translocase of inner mitochondrial membrane 50 homolog (S. cerevisiae) (TIMM50) in Equus caballus

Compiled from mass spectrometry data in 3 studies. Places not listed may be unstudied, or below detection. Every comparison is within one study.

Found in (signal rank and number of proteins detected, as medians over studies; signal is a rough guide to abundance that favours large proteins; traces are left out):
* left ventricle: rank 1300 of 4500 (1 study)
* right ventricle: rank 1500 of 4600 (1 study)
* right atrium: rank 1500 of 4800 (1 study)
* left atrium: rank 1400 of 3500 (2 studies, 1100 to 1700)
* deep digital flexor tendon: rank 2000 of 3900 (1 study)
* superficial digital flexor tendon: rank 2200 of 4600 (1 study)
* common digital extensor tendon: rank 2300 of 3800 (1 study)